Homo sapiens F-box only protein 44 (FBXO44)

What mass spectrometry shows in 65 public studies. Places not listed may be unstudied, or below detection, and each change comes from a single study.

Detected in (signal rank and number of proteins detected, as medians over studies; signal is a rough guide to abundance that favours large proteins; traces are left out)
temporal cortex — #2300 of 5300 (1 study)
olfactory bulb — #1800 of 2700 (1 study)
iPSC-derived neurons — #2900 of 7500 (2 studies, 2800 to 3100)
HMC3 cells — #3300 of 8200 (1 study)
hippocampus — #2700 of 5300 (1 study)
frontal cortex — #2800 of 5500 (2 studies)
PANC-1 cells — #3600 of 8400 (1 study)
germinal vesicle oocytes — #3100 of 6000 (1 study)
cancer cell lines — #3600 of 7300 (1 study)
iPSC-derived cortical neurons — #2900 of 4600 (1 study)
prefrontal cortex — #4200 of 8500 (1 study)
CA1 region of hippocampus — #3400 of 5300 (1 study)
iPSC-derived midbrain dopaminergic neurons — #3800 of 6800 (2 studies, 3800 to 3900)
cerebral organoids — #3700 of 6100 (1 study)
LNCaP cells — #4500 of 8800 (1 study)
cortical organoids — #3700 of 6100 (1 study)
HCT116 cells — #3500 of 5200 (2 studies, 2700 to 4300)
retinal pigment epithelium — #4200 of 7100 (1 study)
white matter — #4100 of 6900 (1 study)
HUVEC-CS cells — #3900 of 5900 (1 study)
HEK293T cells — #4600 of 8100 (7 studies, 3000 to 5700)
kidney endothelial cells — #4800 of 8500 (1 study)
PC-3 cells — #4900 of 9000 (1 study)
SaOS-2 cells — #4400 of 7000 (1 study)
MRC-5 cells (Homo sapiens with Simian adenovirus Y25 with Severe acute respiratory syndrome coronavirus 2) — #4100 of 5900 (1 study)
MRC-5 cells — #4100 of 5900 (1 study)
articular chondrocytes — #4600 of 7200 (1 study)
Jurkat cells — #4800 of 7600 (2 studies, 4600 to 4900)
blood outgrowth endothelial cells — #5000 of 8300 (1 study)
organotypic epidermis — #4500 of 6700 (1 study)
melanoma cells — #5100 of 7400 (1 study)
lung endothelial cells — #5500 of 8500 (1 study)
brain endothelial cells — #5500 of 8500 (1 study)
induced pluripotent stem cells — #5400 of 7900 (4 studies, 5400 to 6500)
Merkel cell carcinoma xenograft tumor (Homo sapiens with Mus musculus) — #6700 of 11000 (1 study)
NCI-H660 cells — #6600 of 9500 (1 study)

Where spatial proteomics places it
cytosol, including cytoskeleton — HCC827 cells, NCI-H322 cells
nucleus — NCI-H2009 cells
cytosol — HEK293 cells

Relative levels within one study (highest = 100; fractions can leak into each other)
SUM149PT cells 100, MDA-MB-157 cells 93, HCC38 cells 56, MCF7 cells 48, down to HCC1143 cells 37
HCC1937 cells 100, HCC2157 cells 92, BT-549 cells 83, MDA-MB-468 cells 72, down to HCC1599 cells 48
MOLT-3 cells 100, TALL-104 cells 89, MOLT-4 cells 88, PF-382 cells 86, down to MOLT-16 cells 17

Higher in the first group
human A549 lung adenocarcinoma cells; bleomycin (60 ug/mL, 72 h) vs DMSO control: 2× (n=5)
human A549 lung carcinoma cells; cisplatin vs dimethylformamide vehicle: 2.8× (n=5)
10-week cortical organoids differentiated from human induced pluripotent stem cells vs human induced pluripotent stem cells (UCLiOO017-A-1 line); cortical organoids (IDMA medium) vs undifferentiated iPSCs: quantified only in IDMA organoid (n=3)
10-week cortical organoids differentiated from human induced pluripotent stem cells vs human induced pluripotent stem cells (UCLiOO017-A-1 line); cortical organoids (BrainPhys medium) vs undifferentiated iPSCs: quantified only in BrainPhys organoid (n=3)
human HCT116 cells with auxin-inducible degron-tagged UPF1; auxin-induced UPF1 depletion (12 h) vs DMSO: 2.6× (n=3)
human HCT116 cells with auxin-inducible degron-tagged UPF1; auxin-induced UPF1 depletion (15 h) vs DMSO: 2.8× (n=5)
human HCT116 cells with auxin-inducible degron-tagged UPF1; auxin-induced UPF1 depletion (18 h) vs DMSO: 2.1× (n=5)
human HCT116 cells with auxin-inducible degron-tagged UPF1; auxin-induced UPF1 depletion (24 h) vs DMSO: 3× (n=4)
proliferative early-passage human IMR90 lung fibroblasts; DMAG-17 (3 days) vs untreated: 2.2× (n=3)
human IMR90 lung fibroblasts; replicative senescent vs proliferative cells: 1.5× (n=4)
human IMR90 lung fibroblasts; replicative senescence vs proliferative cells: 1.8× (n=4)
human iPSC-derived cells carrying doxycycline-inducible NGN2, cultured feeder-free; day 14 of neuronal induction vs undifferentiated iPSCs: quantified only in Day 14 neurons (n=3)
human KOLF2.1J iPSCs differentiated into neurons in culture; day 21 of neuronal differentiation vs undifferentiated iPSCs: 2.5× (n=5)
human KOLF2.1J iPSCs differentiated into neurons in culture; day 28 of neuronal differentiation vs undifferentiated iPSCs: 3.6× (n=5)
human LUHMES cells differentiated towards neurons in culture; day 15 of differentiation vs day 0, wild type: 5.5× (n=3)
human ReNcell neural stem cells differentiated into neurons; day 8 vs day 0 of neuronal induction, 2D culture: 2.2× (n=2)
human ReNcell neural stem cells differentiated into neurons; day 18 vs day 0 of neuronal induction, 2D culture: 2.3× (n=2)

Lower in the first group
human EW-3 Ewing sarcoma cells with doxycycline-inducible EWSR1-ERG shRNA; doxycycline-induced EWSR1-ERG knockdown vs untreated: 1.9× (n=3)
human HEK293T cells; chronic heat stress 39 °C for 1 day vs 37 °C, Hsp90α knockout: 1.6× (n=3)
human HEK293T cells; DMAC1 knockout vs wild type: 1.7× (n=3)
human LNCaP cells; compound T (48 h) vs DMSO: 1.6× (n=3)
human MCF7 breast cancer cells; long-term estrogen deprivation vs parental regular medium: 1.9× (n=3)
human NCI-H1944 lung adenocarcinoma cells; IFN-γ (48 h) vs no IFN-γ, both with negative control siRNA: 1.6× (n=3)
human NCI-H1944 lung adenocarcinoma cells; IFN-γ (48 h) vs no IFN-γ, both with PTP4A1 siRNA: 1.5× (n=3)
human PaTu-8988T pancreatic cancer cells; 5 uM brequinar (24 h) vs DMSO: 1.3× (n=3)
human PC3 cells; compound T (48 h) vs DMSO: 1.7× (n=3)
human induced pluripotent stem cell-derived retinal pigment epithelium monolayers; 12 h after enzymatic dissociation vs undissociated monolayer: 1.3× (n=3)
human induced pluripotent stem cell-derived retinal pigment epithelium monolayers; 48 h after enzymatic dissociation vs undissociated monolayer: 1.5× (n=3)
human SW620 colorectal adenocarcinoma cells vs human SW480 colorectal adenocarcinoma cells; SW620 vs SW480 cells: 1.4× (n=3)
human UM-Chor1 chordoma cells expressing Cas9; TBXT-inhibiting DARPin D4 vs control DARPin E3_5, both with IGFBP3 knockout: quantified only in IGFBP3 KO (n=3)
human VCaP prostate cancer cells after 2 days in hormone-deprived medium; 1 nM R1881 for 28 h vs DMSO: 1.8× (n=3)
tissue-engineered human veins; reconditioning with whole blood vs decellularized: 1.4× (n=15)

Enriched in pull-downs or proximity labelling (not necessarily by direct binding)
Af1521 macrodomain pull-downs from human HEK293T cells expressing YFP-PARP14 vs empty control-bead pull-downs from human HEK293T cells expressing YFP-PARP14; Af1521 beads vs empty beads, with wild-type PARP14 expressed: quantified only in WT Af1521 (n=5, technical repeats)

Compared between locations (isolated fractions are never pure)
Homo sapiens CD4+ T cells; nucleus vs cytosol, resting cells: 2.6× lower (n=3)
Homo sapiens CD4+ T cells; membrane/organelle fraction vs cytosol, resting cells: 2.2× lower (n=3)